## Bacteroides thetaiotaomicron BT_4373, Putative lipoprotein

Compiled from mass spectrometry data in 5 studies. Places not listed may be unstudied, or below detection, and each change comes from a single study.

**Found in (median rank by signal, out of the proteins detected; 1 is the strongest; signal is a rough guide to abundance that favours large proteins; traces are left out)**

  cultured cells [no. 350 of 1900 (4 studies, 330 to 420)]
  cultured cells (Bacteroides thetaiotaomicron with Agathobacter rectalis) [no. 390 of 2000 (1 study)]

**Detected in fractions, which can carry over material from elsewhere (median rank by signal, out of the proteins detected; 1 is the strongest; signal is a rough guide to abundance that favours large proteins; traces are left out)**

  cultured cells, membranes [no. 140 of 3200 (1 study)]

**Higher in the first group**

  whole cells of Bacteroides thetaiotaomicron VPI-5482 | BT1221 (G6PDH) deletion vs wild type | 2.8-fold (n=6)
  whole cells of Bacteroides thetaiotaomicron VPI-5482 | rokA (glucokinase) deletion vs wild type | 2.5-fold (n=5)
  whole cells of Bacteroides thetaiotaomicron VPI-5482 | rokA deletion in ppGpp0 background vs ppGpp0 alone | 1.9-fold (n=6)